== Caenorhabditis elegans vha-11 (V-type proton ATPase subunit C) ==

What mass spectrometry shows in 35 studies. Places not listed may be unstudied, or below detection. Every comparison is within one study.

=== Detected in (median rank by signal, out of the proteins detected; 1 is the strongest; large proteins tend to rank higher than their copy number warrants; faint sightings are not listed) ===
- intestine; #86 of 2100 (1 study)
- whole body (Caenorhabditis elegans with Salmonella enterica); #44 of 320 (1 study)
- young adult; #170 of 3000 (4 studies, 120 to 260)
- larva; #210 of 3300 (1 study)
- whole animal; #260 of 4300 (5 studies, 180 to 360)
- whole organism; #270 of 3800 (7 studies, 200 to 370)
- whole body; #310 of 4700 (11 studies, middle half 200 to 370)
- dauer larva; #250 of 3100 (1 study)
- L4 larva; #330 of 3800 (2 studies, 270 to 390)
- whole worm; #260 of 1400 (1 study)
- gravid adult; #440 of 3400 (1 study)
- adult worm; #420 of 2100 (1 study)
- embryo; #600 of 1900 (1 study)
- gonad; #740 of 2500 (1 study)

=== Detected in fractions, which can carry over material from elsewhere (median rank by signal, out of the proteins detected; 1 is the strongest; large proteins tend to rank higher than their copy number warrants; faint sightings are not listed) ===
- whole-animal lysate, insoluble fraction; #34 of 2700 (1 study)
- whole animal, insoluble fraction; #150 of 3900 (1 study)
- whole-animal lysate, soluble fraction; #160 of 4000 (1 study)
- L4 larva, mitochondria; #260 of 5900 (1 study)
- whole animal, polysomes; #460 of 2900 (1 study)

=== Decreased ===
- whole adult C. elegans worms; daf-2(e1370) vs wild type, both at day 15 of adulthood: 1.6x (n=4)

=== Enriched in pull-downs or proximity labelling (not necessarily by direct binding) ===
- immunoprecipitates from wild-type Caenorhabditis elegans at day 5 of adulthood; anti-Lys48-linked polyubiquitin IP vs anti-FLAG control IP: 4.1x (n=3)

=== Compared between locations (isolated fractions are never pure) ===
- Caenorhabditis elegans; gonad vs intestine, single-worm tissue: 19x lower (n=6)
- Caenorhabditis elegans; gonad vs intestine, tissue pooled from five worms: 29x lower (n=4)
- Caenorhabditis elegans; gonad vs intestine: 27x lower (n=3)